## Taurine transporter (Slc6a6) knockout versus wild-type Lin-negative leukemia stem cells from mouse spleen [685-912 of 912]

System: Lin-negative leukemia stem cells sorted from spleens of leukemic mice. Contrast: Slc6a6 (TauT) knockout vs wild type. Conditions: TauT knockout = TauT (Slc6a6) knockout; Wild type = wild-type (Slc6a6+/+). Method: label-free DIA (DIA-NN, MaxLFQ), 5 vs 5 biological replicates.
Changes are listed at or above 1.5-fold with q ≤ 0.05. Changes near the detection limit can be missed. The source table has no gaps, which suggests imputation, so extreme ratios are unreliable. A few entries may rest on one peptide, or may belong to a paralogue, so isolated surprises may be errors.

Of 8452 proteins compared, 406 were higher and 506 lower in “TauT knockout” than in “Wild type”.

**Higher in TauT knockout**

| Symbol | Fold change | Replicates agreeing | q |
| --- | --- | --- | --- |
| Stx11 | 1.6x | 5/5 | 0.0007 |
| Kif13b | 1.6x | 5/5 | 0.001 |
| Znfx1 | 1.6x | 5/5 | 0.004 |
| Agpat3 | 1.6x | 5/5 | 0.02 |
| Pgd | 1.6x | 5/5 | 0.02 |
| Ampd3 | 1.6x | 5/5 | 0.005 |
| Emc9 | 1.6x | 4/5 | 0.04 |
| Npepps | 1.6x | 5/5 | 0.005 |
| Ttll5 | 1.6x | 5/5 | 0.05 |
| Galc | 1.6x | 5/5 | 0.004 |
| Rnf26 | 1.6x | 5/5 | 0.05 |
| Selenbp1 | 1.6x | 5/5 | 0.007 |
| Mpc2 | 1.6x | 5/5 | 0.002 |
| Plk1 | 1.6x | 5/5 | 0.002 |
| Cd44 | 1.6x | 5/5 | 0.004 |
| Cdk6 | 1.6x | 5/5 | 0.002 |
| Cd34 | 1.6x | 5/5 | 0.04 |
| Rgs10 | 1.6x | 5/5 | 0.02 |
| Retsat | 1.6x | 5/5 | 0.006 |
| Aacs | 1.6x | 5/5 | 0.02 |
| Steap3 | 1.6x | 5/5 | 0.03 |
| Pi4k2b | 1.6x | 5/5 | 0.006 |
| Tmed3 | 1.6x | 5/5 | 0.02 |
| Nudt4 | 1.6x | 5/5 | 0.01 |
| Helz2 | 1.6x | 5/5 | 0.002 |
| Kbtbd11 | 1.6x | 5/5 | 0.04 |
| Gna12 | 1.6x | 5/5 | 0.03 |
| Top2a | 1.6x | 5/5 | 0.006 |
| Cd47 | 1.6x | 5/5 | 0.0003 |
| Ubiad1 | 1.6x | 5/5 | 0.04 |
| Dck | 1.6x | 5/5 | 0.0005 |
| Tnfaip2 | 1.5x | 5/5 | 0.002 |
| Crat | 1.5x | 5/5 | 0.002 |
| Rfwd3 | 1.5x | 5/5 | 0.004 |
| Stambpl1 | 1.5x | 5/5 | 0.01 |
| Chtf8 | 1.5x | 5/5 | 0.02 |
| Nqo1 | 1.5x | 5/5 | 0.003 |
| Mthfsl | 1.5x | 5/5 | 0.002 |
| Cdc20 | 1.5x | 5/5 | 0.006 |
| Ube2j1 | 1.5x | 5/5 | 0.002 |
| H6pd | 1.5x | 5/5 | 0.02 |
| Cryl1 | 1.5x | 5/5 | 0.006 |
| Dhrs4 | 1.5x | 5/5 | 0.0001 |
| C2cd2l | 1.5x | 5/5 | 0.04 |
| Tlcd2 | 1.5x | 5/5 | 0.01 |
| Atp11b | 1.5x | 5/5 | 0.01 |
| Arhgap19 | 1.5x | 5/5 | 0.006 |
| Fut11 | 1.5x | 5/5 | 0.001 |
| Plxna1 | 1.5x | 5/5 | 0.03 |
| Kit | 1.5x | 5/5 | 0.02 |
| Nfia | 1.5x | 5/5 | 0.02 |
| Alkbh7 | 1.5x | 5/5 | 0.03 |
| Niban2 | 1.5x | 5/5 | 0.002 |
| Cd2ap | 1.5x | 5/5 | 0.0003 |
| Cep128 | 1.5x | 5/5 | 0.05 |
| Atp2b4 | 1.5x | 5/5 | 0.002 |
| G6pdx | 1.5x | 5/5 | 0.02 |
| Slc15a4 | 1.5x | 5/5 | 0.002 |
| Carhsp1 | 1.5x | 5/5 | 0.04 |
| Srpk2 | 1.5x | 5/5 | 0.02 |
| Slc25a15 | 1.5x | 5/5 | 0.006 |
| Myb | 1.5x | 5/5 | 0.007 |
| Map1lc3a | 1.5x | 5/5 | 0.001 |
| Hsdl2 | 1.5x | 5/5 | 0.002 |

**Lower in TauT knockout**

| Gene | Fold change | Replicates agreeing | q |
| --- | --- | --- | --- |
| Uimc1 | 1.7x | 5/5 | 0.002 |
| Sigirr | 1.7x | 5/5 | 0.008 |
| Deptor | 1.7x | 5/5 | 0.007 |
| Derpc | 1.7x | 5/5 | 0.007 |
| Plxdc2 | 1.7x | 5/5 | 0.001 |
| Aftph | 1.7x | 5/5 | 0.0009 |
| Fgd3 | 1.7x | 5/5 | 0.003 |
| Qsox1 | 1.7x | 5/5 | 0.02 |
| Tns1 | 1.7x | 5/5 | 0.04 |
| Hdac10 | 1.7x | 5/5 | 0.009 |
| Tspan32 | 1.7x | 5/5 | 0.02 |
| Hpdl | 1.7x | 5/5 | 0.009 |
| Sik2 | 1.7x | 5/5 | 0.007 |
| Nedd4l | 1.7x | 5/5 | 0.02 |
| Dcun1d2 | 1.7x | 5/5 | 0.03 |
| Ift22 | 1.7x | 5/5 | 0.0004 |
| Gabpb1 | 1.7x | 5/5 | 0.02 |
| Pbx3 | 1.7x | 5/5 | 0.0006 |
| Taf9b | 1.7x | 5/5 | 0.02 |
| Zc4h2 | 1.7x | 5/5 | 0.02 |
| Klhl5 | 1.7x | 5/5 | 0.004 |
| Zmiz2 | 1.7x | 5/5 | 0.008 |
| Cnn2 | 1.7x | 5/5 | 0.02 |
| Bcl2l14 | 1.7x | 5/5 | 0.02 |
| Hddc2 | 1.7x | 4/5 | 0.05 |
| Q149G0 | 1.7x | 5/5 | 0.02 |
| P33monox | 1.7x | 5/5 | 0.02 |
| Hnf4a | 1.7x | 5/5 | 0.009 |
| Arhgef18 | 1.7x | 5/5 | 0.01 |
| Myo1e | 1.7x | 5/5 | 0.02 |
| Zyx | 1.7x | 5/5 | 0.0002 |
| Rasal2 | 1.7x | 5/5 | 0.003 |
| Myo10 | 1.7x | 5/5 | 0.004 |
| Mug1 | 1.7x | 5/5 | 0.05 |
| Zfp777 | 1.7x | 5/5 | 0.02 |
| Fbxo4 | 1.6x | 5/5 | 0.005 |
| Pex11a | 1.6x | 5/5 | 0.01 |
| Nthl1 | 1.6x | 5/5 | 0.006 |
| Igkv6-14 | 1.6x | 5/5 | 0.03 |
| Rubcn | 1.6x | 5/5 | 0.03 |
| Yipf5 | 1.6x | 5/5 | 0.02 |
| Fmnl1 | 1.6x | 5/5 | 0.02 |
| Calhm2 | 1.6x | 5/5 | 0.03 |
| Meis1 | 1.6x | 5/5 | 0.005 |
| Hcls1 | 1.6x | 5/5 | 0.003 |
| Klhl6 | 1.6x | 5/5 | 0.007 |
| Il3ra | 1.6x | 5/5 | 0.04 |
| Aldoc | 1.6x | 5/5 | 0.02 |
| Znf385a | 1.6x | 5/5 | 0.005 |
| Stk39 | 1.6x | 5/5 | 0.003 |
| Lypla2 | 1.6x | 5/5 | 0.02 |
| Aplf | 1.6x | 5/5 | 0.03 |
| Arfip1 | 1.6x | 5/5 | 0.0008 |
| Cmas | 1.6x | 5/5 | 0.001 |
| Abhd14b | 1.6x | 5/5 | 0.007 |
| Ptp4a3 | 1.6x | 5/5 | 0.008 |
| Mterf2 | 1.6x | 5/5 | 0.002 |
| Vcl | 1.6x | 5/5 | 0.01 |
| Phykpl | 1.6x | 5/5 | 0.01 |
| Podxl | 1.6x | 5/5 | 0.04 |
| Thtpa | 1.6x | 5/5 | 0.05 |
| Pals2 | 1.6x | 5/5 | 7e-05 |
| Homer3 | 1.6x | 5/5 | 0.004 |
| Ercc5 | 1.6x | 5/5 | 0.02 |
| Ngly1 | 1.6x | 5/5 | 0.001 |
| Babam2 | 1.6x | 5/5 | 0.006 |
| Cstf2t | 1.6x | 4/5 | 0.04 |
| Plekhf1 | 1.6x | 5/5 | 0.03 |
| Ehhadh | 1.6x | 5/5 | 0.01 |
| Gspt2 | 1.6x | 5/5 | 0.02 |
| Fbxw5 | 1.6x | 5/5 | 0.04 |
| Ddah2 | 1.6x | 5/5 | 0.04 |
| Pdrg1 | 1.6x | 5/5 | 0.002 |
| Praf2 | 1.6x | 5/5 | 0.004 |
| Atxn3 | 1.6x | 5/5 | 0.02 |
| Herpud2 | 1.6x | 5/5 | 0.006 |
| Rnf126 | 1.6x | 4/5 | 0.04 |
| Znf511 | 1.6x | 5/5 | 0.01 |
| Ralgapa2 | 1.6x | 5/5 | 0.004 |
| Nlrx1 | 1.6x | 5/5 | 0.02 |
| Prkd2 | 1.6x | 5/5 | 0.0005 |
| Setd7 | 1.6x | 5/5 | 0.002 |
| Diablo | 1.6x | 5/5 | 0.002 |
| Tbcel | 1.6x | 5/5 | 0.006 |
| Ctnnd1 | 1.6x | 5/5 | 0.008 |
| Anxa5 | 1.6x | 5/5 | 0.01 |
| Prkar2b | 1.6x | 5/5 | 0.001 |
| Fkbp5 | 1.6x | 5/5 | 0.006 |
| Serinc3 | 1.6x | 5/5 | 0.03 |
| Rasal3 | 1.6x | 5/5 | 0.0009 |
| Slc39a6 | 1.6x | 5/5 | 0.006 |
| Me1 | 1.6x | 5/5 | 0.03 |
| Acss2 | 1.6x | 5/5 | 0.005 |
| Gstz1 | 1.6x | 5/5 | 0.01 |
| Qki | 1.6x | 5/5 | 0.002 |
| Traip | 1.6x | 5/5 | 0.02 |
| Polk | 1.6x | 5/5 | 0.004 |
| Fam117a | 1.6x | 5/5 | 0.009 |
| Nek1 | 1.6x | 4/5 | 0.04 |
| Mif | 1.6x | 5/5 | 0.01 |
| Rwdd1 | 1.6x | 5/5 | 0.04 |
| Adcy7 | 1.6x | 5/5 | 0.004 |
| Shfl | 1.6x | 5/5 | 0.009 |
| Mindy3 | 1.6x | 5/5 | 0.002 |
| Trim24 | 1.6x | 5/5 | 0.01 |
| Plod2 | 1.6x | 5/5 | 0.02 |
| Hexim1 | 1.6x | 5/5 | 0.008 |
| Plpp6 | 1.6x | 5/5 | 0.007 |
| Echdc1 | 1.6x | 5/5 | 0.0006 |
| Tln2 | 1.6x | 5/5 | 0.03 |
| Jund | 1.6x | 5/5 | 0.01 |
| Ak2 | 1.6x | 5/5 | 0.007 |
| Rnf169 | 1.6x | 5/5 | 0.04 |
| Nfyc | 1.6x | 5/5 | 0.02 |
| Lgals3bp | 1.6x | 5/5 | 0.02 |
| Q9D2X8 | 1.6x | 5/5 | 0.02 |
| Pls3 | 1.6x | 5/5 | 0.006 |
| Commd10 | 1.6x | 5/5 | 0.006 |
| Znrd2 | 1.6x | 5/5 | 0.02 |
| Rnmt | 1.6x | 5/5 | 0.006 |
| Calu | 1.6x | 5/5 | 0.02 |
| Fam118b | 1.5x | 5/5 | 0.001 |
| Tmem230 | 1.5x | 5/5 | 0.002 |
| Cst7 | 1.5x | 5/5 | 0.02 |
| Jmjd7 | 1.5x | 5/5 | 0.03 |
| Pim1 | 1.5x | 5/5 | 0.04 |
| Rbm7 | 1.5x | 5/5 | 0.006 |
| Muc13 | 1.5x | 5/5 | 0.006 |
| Slco3a1 | 1.5x | 5/5 | 0.005 |
| Dnajc10 | 1.5x | 5/5 | 0.0005 |
| Lrch3 | 1.5x | 5/5 | 0.01 |
| Fam3c | 1.5x | 5/5 | 0.002 |
| Pde4dip | 1.5x | 5/5 | 0.01 |
| Ggh | 1.5x | 5/5 | 0.007 |
| Slc25a12 | 1.5x | 5/5 | 0.0001 |
| Als2 | 1.5x | 5/5 | 0.04 |
| Armcx2 | 1.5x | 5/5 | 0.007 |
| Rcan3 | 1.5x | 5/5 | 0.02 |
| Eogt | 1.5x | 5/5 | 0.02 |
| Eef1akmt1 | 1.5x | 5/5 | 0.02 |
| Tpm1 | 1.5x | 5/5 | 0.004 |
| Ydjc | 1.5x | 5/5 | 0.02 |
| Sike1 | 1.5x | 5/5 | 0.02 |
| Map2k5 | 1.5x | 5/5 | 0.01 |
| Pum2 | 1.5x | 5/5 | 0.01 |
| Fam32a | 1.5x | 5/5 | 0.003 |
| Mmab | 1.5x | 5/5 | 0.004 |
| Polr2m | 1.5x | 5/5 | 0.006 |
| Cd9 | 1.5x | 5/5 | 0.02 |
| P4ha1 | 1.5x | 5/5 | 0.02 |
| Sirt5 | 1.5x | 5/5 | 0.004 |
| Irag2 | 1.5x | 5/5 | 0.05 |
| Supt7l | 1.5x | 5/5 | 0.03 |
| Tnik | 1.5x | 5/5 | 0.003 |
| E2f8 | 1.5x | 5/5 | 0.008 |
| Pmm1 | 1.5x | 5/5 | 0.01 |
| Slc25a35 | 1.5x | 5/5 | 0.01 |
| Ascc2 | 1.5x | 5/5 | 0.02 |
| Ilk | 1.5x | 5/5 | 0.003 |
| Nelfa | 1.5x | 5/5 | 0.01 |
| Rfx2 | 1.5x | 5/5 | 0.03 |
| Aspa | 1.5x | 5/5 | 0.03 |
| Pgrmc1 | 1.5x | 5/5 | 0.04 |
| Ap3s1 | 1.5x | 5/5 | 0.008 |